**UBE3C – Ubiquitin-protein ligase E3C in Homo sapiens (entries 1 to 205 of 616)**

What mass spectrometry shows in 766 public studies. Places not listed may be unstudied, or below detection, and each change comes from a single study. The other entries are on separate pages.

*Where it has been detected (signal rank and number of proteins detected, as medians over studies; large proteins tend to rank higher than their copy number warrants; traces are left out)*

- lung microvascular endothelial cells	#610 of 4600 (1 study)
- type 1 skeletal muscle fibers	#430 of 1900 (1 study)
- MDA-MB-231-LM2 cells	#840 of 5600 (1 study)
- testis	#880 of 5700 (1 study)
- type 2 skeletal muscle fibers	#520 of 1900 (1 study)
- GAMG cells	#1100 of 7000 (2 studies, 870 to 1400)
- A549-hACE2 cells (Homo sapiens with Severe acute respiratory syndrome coronavirus 2)	#1100 of 6700 (1 study)
- LM2 cells	#1200 of 7400 (1 study)
- A549-hACE2 cells	#1200 of 6700 (1 study)
- interventricular septum	#1100 of 5400 (1 study)
- LS180 cells	#1700 of 11000 (1 study)
- organotypic epidermis	#1300 of 6700 (1 study)
- U-87 MG cells	#1400 of 7400 (3 studies, 93 to 2800)
- blood platelets	#1000 of 3700 (2 studies, 540 to 1500)
- 1321N1 cells	#1700 of 11000 (1 study)
- low-grade serous ovarian cancer cells	#990 of 3400 (1 study)
- cultured cancer cells	#1600 of 8300 (1 study)
- osteoblasts	#1400 of 7100 (1 study)
- WM239A cells	#1500 of 7200 (1 study)
- kidney tubular epithelial cells	#1700 of 9200 (1 study)
- HPAC cells	#1400 of 6100 (1 study)
- giant cell tumor of bone cells	#1500 of 7000 (1 study)
- JJN-3 cells	#1600 of 8400 (1 study)
- LNCaP AI cells	#1500 of 6700 (1 study)
- osteosarcoma cells	#1500 of 7100 (1 study)
- SCC13 cells	#1200 of 4400 (1 study)
- GSC456 glioblastoma stem cells	#1500 of 7000 (1 study)
- SK-BR-3 cells	#1400 of 5600 (1 study)
- HCCLM3 cells	#1400 of 5800 (1 study)
- HFFF2 cells (Homo sapiens with Human betaherpesvirus 5)	#1600 of 6800 (1 study)
- hTERT RPE-1 cells	#1700 of 7100 (3 studies, 1200 to 3000)
- UM-UC-3 cells	#1400 of 5200 (1 study)
- cervical squamous cell carcinoma cells	#1600 of 6300 (1 study)
- melanoma	#1700 of 7400 (2 studies, 1000 to 2400)
- NCI-H929 cells	#1900 of 8500 (1 study)
- mature monocyte-derived dendritic cells (Homo sapiens with human herpesvirus 1)	#1200 of 3800 (1 study)
- blood	#1200 of 3400 (1 study)
- white matter	#1700 of 6900 (1 study)
- MEL202 R625G-DEG cells	#1900 of 7900 (1 study)
- mature monocyte-derived dendritic cells	#1300 of 3800 (1 study)
- NB1 cells	#1900 of 8300 (2 studies, 1200 to 2700)
- bone marrow mesenchymal stem cells	#1600 of 5500 (2 studies, 1400 to 1800)
- MNT-1 cells	#1600 of 5800 (2 studies, 1000 to 2200)
- tumor pericytes	#1600 of 5600 (1 study)
- HFFF2 cells	#1700 of 6700 (1 study)
- 22Rv1 cells	#1700 of 6300 (4 studies, 1500 to 2400)
- HEK293 Flp-In cells	#2000 of 8400 (1 study)
- monocyte-derived mature dendritic cells (Homo sapiens with Human alphaherpesvirus 1)	#1300 of 3900 (1 study)
- urothelial tumor cells	#1300 of 3700 (1 study)
- HT-29 cells	#2000 of 8300 (4 studies, 730 to 2800)
- cultured adipocytes	#1700 of 6000 (1 study)
- SNU-C5 cells (Homo sapiens with Escherichia coli)	#2100 of 9100 (1 study)
- monocyte-derived mature dendritic cells	#1300 of 3900 (1 study)
- ES-2 cells	#1500 of 4800 (1 study)
- SK-MEL-28 cells	#2300 of 11000 (1 study)
- prostate tumor orthograft (Homo sapiens with Mus musculus)	#1200 of 3000 (1 study)
- Flp-In T-REx 293 cells	#2000 of 8300 (1 study)
- A-498 cells	#1600 of 5300 (2 studies, 1100 to 2100)
- mesangial cells	#1900 of 6800 (1 study)
- PNT1A cells	#1600 of 5300 (1 study)
- LNCaP cells	#1800 of 6100 (6 studies, 980 to 2400)
- RCC4 cells	#1800 of 6300 (1 study)
- TIG-3 cells	#1900 of 6700 (1 study)
- prostate cancer organoids	#2000 of 7100 (1 study)
- mature monocyte-derived dendritic cells (Homo sapiens with human herpesvirus 2)	#1400 of 3800 (1 study)
- MCF7 and T47D cells	#2000 of 7400 (1 study)
- bone marrow mesenchymal stromal cells	#1800 of 5800 (1 study)
- SNU-C5 cells	#2100 of 8000 (1 study)
- IMR-90 cells	#2000 of 7500 (1 study)
- RKO cells	#1900 of 6500 (6 studies, 1000 to 3100)
- monocyte-derived mature dendritic cells (Homo sapiens with Human alphaherpesvirus 2)	#1500 of 3900 (1 study)
- H441 cells	#2100 of 7700 (2 studies, 2000 to 2100)
- cultured breast cell line	#2000 of 6900 (1 study)
- platelets	#1400 of 3300 (4 studies, 420 to 1900)
- dermal microvascular endothelial cells	#2000 of 6700 (2 studies, 1600 to 2300)
- T24 cells	#1800 of 5700 (3 studies, 820 to 2900)
- MDA-MB-231 cells	#1700 of 5000 (26 studies, middle half 1400 to 2000)
- liver sinusoidal endothelial cells	#2000 of 6800 (1 study)
- urothelial tumoroids	#1500 of 3800 (1 study)
- gingival fibroblasts (Homo sapiens with Human alphaherpesvirus 1)	#1800 of 5200 (1 study)
- OVSAHO cells	#1700 of 5000 (1 study)
- HFFF-TERT fibroblasts (Homo sapiens with human cytomegalovirus)	#1900 of 5800 (1 study)
- A549 cells (Homo sapiens with Human adenovirus C serotype 5)	#1900 of 5600 (1 study)
- KURAMOCHI cells	#1800 of 5100 (1 study)
- SaOS-2 cells	#1800 of 5400 (2 studies, 1600 to 2100)
- fibroblasts (Homo sapiens with Murine respirovirus)	#2200 of 7300 (1 study)
- lentoid bodies	#2400 of 8700 (1 study)
- limbal epithelial stem cells	#1600 of 4100 (1 study)
- HUVEC-CS cells	#2000 of 5900 (1 study)
- 1BR3-hTERT cells	#2200 of 7400 (1 study)
- THP-1 macrophages (Homo sapiens with Vaccinia virus)	#2200 of 7200 (1 study)
- HT-1080 cells	#2300 of 8200 (3 studies, 1800 to 2300)
- OCI-AML3 cells	#1800 of 5200 (2 studies, 1800 to 1900)
- imBMEP-A cells	#1500 of 3500 (1 study)
- intestinal epithelial cell monolayers	#1900 of 5500 (1 study)
- placenta barrier model	#2200 of 7000 (1 study)
- RERF-LC-KJ cells	#1500 of 3300 (1 study)
- lymphoma cell lines	#2500 of 9100 (1 study)
- HEK293A cells	#1700 of 4400 (1 study)
- prefrontal cortex	#2400 of 8500 (1 study)
- U251 cells	#2000 of 5400 (3 studies, 1200 to 2600)
- OVCAR-8 cells	#2100 of 6300 (2 studies, 1500 to 2700)
- glioma stem cells	#2500 of 8500 (2 studies, 1500 to 3400)
- hepatic stellate cells	#2100 of 6400 (1 study)
- MCF10A cells	#2100 of 6300 (7 studies, 1100 to 3100)
- A549 cells (Homo sapiens with Influenza B virus)	#2000 of 5300 (1 study)
- MIA PaCa-2 cells	#2100 of 6100 (8 studies, middle half 1800 to 2300)
- PC-3 cells	#2200 of 6400 (9 studies, middle half 1700 to 2500)
- endothelial cells	#1800 of 4300 (1 study)
- enteroids	#2200 of 6300 (1 study)
- KM12L4a cells	#2100 of 5600 (1 study)
- A549 cells (Homo sapiens with Simian adenovirus Y25 with Severe acute respiratory syndrome coronavirus 2)	#2200 of 6400 (1 study)
- synovial fibroblasts	#2100 of 6000 (1 study)
- CaOV3 cells	#2000 of 5000 (1 study)
- BT-20 cells	#2200 of 6000 (2 studies, 1700 to 2600)
- T47D cells	#2100 of 5600 (5 studies, 1100 to 3800)
- prostate cancer cells	#2700 of 9600 (1 study)
- triple-negative breast cancer cells	#1300 of 2300 (1 study)
- OECM-1 cells	#2300 of 6700 (1 study)
- SK-HEP-1 cells	#1700 of 3600 (1 study)
- HFFF-TERT fibroblasts (Homo sapiens with Vaccinia virus)	#2300 of 6900 (2 studies, 2100 to 2500)
- HFFF-TERT fibroblasts	#2300 of 6900 (2 studies, 2100 to 2500)
- cardiac endothelial cells	#2600 of 8400 (1 study)
- IGROV1 cells	#2000 of 5200 (1 study)
- heart left ventricle	#2100 of 5500 (3 studies, 590 to 2200)
- dermal fibroblasts	#2200 of 5800 (7 studies, 1400 to 3500)
- OCI-Ly1 cells	#2500 of 7900 (1 study)
- Huh7 cells (Homo sapiens with MERS coronavirus)	#2400 of 6900 (1 study)
- HEK293T cells (Homo sapiens with Severe acute respiratory syndrome coronavirus 2)	#2100 of 5200 (1 study)
- Mast97 cells	#2700 of 8700 (1 study)
- BJ-5ta cells	#2300 of 6400 (1 study)
- synovial membrane	#2400 of 7000 (1 study)
- HaCaT cells	#2600 of 8400 (3 studies, 2300 to 2900)
- skeletal muscle	#1900 of 4400 (4 studies, 1700 to 2100)
- BJ fibroblasts	#1400 of 2500 (1 study)
- H4 cells	#2000 of 5100 (1 study)
- HUVEC	#2300 of 6500 (5 studies, 2100 to 2900)
- gastric cancer cell lines	#2500 of 7500 (1 study)
- articular chondrocytes	#2400 of 7200 (1 study)
- cholangiocytes	#2500 of 7500 (1 study)
- VCaP cells	#2300 of 6300 (2 studies, 1600 to 2900)
- iPSC-derived endothelial cells	#2400 of 6700 (1 study)
- meibomian gland carcinoma cells	#1800 of 3800 (1 study)
- blood outgrowth endothelial cells	#2600 of 8300 (1 study)
- BT-549 cells	#2200 of 5900 (4 studies, 1600 to 2600)
- ovarian tumor	#2500 of 7300 (3 studies, 1900 to 3600)
- bladder cancer cell lines	#2000 of 4900 (1 study)
- skin fibroblasts	#1900 of 4300 (6 studies, 1100 to 2400)
- soleus muscle	#2000 of 4700 (2 studies, 1700 to 2300)
- glioblastoma cells	#2500 of 7200 (3 studies, 2200 to 2900)
- substantia nigra	#2100 of 5200 (1 study)
- QH cells	#1700 of 3500 (1 study)
- dermal lymphatic endothelial cells	#2000 of 4600 (1 study)
- A549 cells	#2400 of 6500 (23 studies, middle half 2100 to 3100)
- breast tumor	#2400 of 6700 (1 study)
- A549 cells (Homo sapiens with Severe acute respiratory syndrome coronavirus 2)	#2100 of 5200 (2 studies, 2000 to 2200)
- LX-2 cells	#2500 of 7300 (2 studies, 2300 to 2700)
- lung endothelial cells	#2700 of 8500 (1 study)
- retinal pigment epithelium	#2500 of 7100 (1 study)
- ovarian clear cell carcinoma cells	#2300 of 6100 (1 study)
- kidney endothelial cells	#2800 of 8500 (1 study)
- MFM223 and MDA-MB-231 cells	#2500 of 6900 (1 study)
- liver endothelial cells	#2800 of 8400 (1 study)
- cancer-associated fibroblasts	#2500 of 6700 (2 studies, 2200 to 2700)
- skin organoid epidermis	#2500 of 7100 (1 study)
- head and neck squamous cell carcinoma tumor	#2900 of 9200 (1 study)
- foreskin fibroblasts	#2600 of 7200 (1 study)
- iPSC-derived microglia	#2500 of 6700 (2 studies, 2300 to 2600)
- HEK293T cells	#2400 of 6300 (30 studies, middle half 1800 to 2700)
- MRC-5 cells (Homo sapiens with Simian adenovirus Y25 with Severe acute respiratory syndrome coronavirus 2)	#2300 of 5900 (1 study)
- LS1034 cells	#2700 of 7900 (1 study)
- GP2d cells	#2400 of 6200 (1 study)
- HFF-1 cells (Homo sapiens with Human betaherpesvirus 5)	#2200 of 5100 (1 study)
- brain endothelial cells	#2800 of 8500 (1 study)
- HMy2.C1R cells	#2700 of 7700 (1 study)
- SiHa cells (Homo sapiens with Human papillomavirus type 16)	#1900 of 3900 (1 study)
- NCI-H1975 cells	#2300 of 5500 (2 studies, 1800 to 2700)
- HaCaT cells (Homo sapiens with Human alphaherpesvirus 1)	#2500 of 6600 (1 study)
- HL-60 cells	#2300 of 5500 (4 studies, 2100 to 2800)
- aortic endothelial cells	#2800 of 8600 (1 study)
- mammary epithelial and breast cancer cell lines	#2000 of 4300 (1 study)
- subcutaneous adipose tissue	#1900 of 3900 (1 study)
- HFFF-TERT fibroblasts (Homo sapiens with Human betaherpesvirus 5)	#2600 of 7000 (2 studies, 2400 to 2700)
- bronchial epithelial cells (Homo sapiens with Severe acute respiratory syndrome-related coronavirus)	#2300 of 5400 (1 study)
- KCNR cells	#2900 of 8700 (1 study)
- MAST109 cells	#2900 of 8700 (1 study)
- A375 cells	#2400 of 6100 (11 studies, middle half 2000 to 3000)
- D283 Med cells	#3000 of 9600 (1 study)
- MCF-7 cells	#2500 of 6400 (19 studies, middle half 2000 to 2900)
- A1847 cells	#2100 of 4400 (1 study)
- NT2-D1 cells	#2200 of 5000 (1 study)
- NB4 cells	#2400 of 6000 (1 study)
- skeletal muscle myotubes	#1800 of 3300 (1 study)
- MRC-5 cells	#2200 of 4700 (2 studies, 1900 to 2400)
- peripheral blood mononuclear cells	#2500 of 6100 (4 studies, 1900 to 3400)
- H1299 cells	#2700 of 7300 (3 studies, 1800 to 2700)
- medulloblastoma tumor	#2900 of 8300 (1 study)
- kidney tubulointerstitium	#2600 of 6800 (1 study)
- bronchial epithelial cells	#2300 of 5500 (1 study)
- N/TERT keratinocytes	#2200 of 4700 (1 study)
- K562 cells	#2600 of 6900 (16 studies, middle half 2100 to 3600)
- lung	#2700 of 7300 (4 studies, 2300 to 4100)
- PSN1 cells	#3000 of 8900 (1 study)
- pancreatic cancer cells	#2700 of 7000 (2 studies, 2300 to 3100)
- Merkel cell carcinoma xenograft tumor (Homo sapiens with Mus musculus)	#3300 of 11000 (1 study)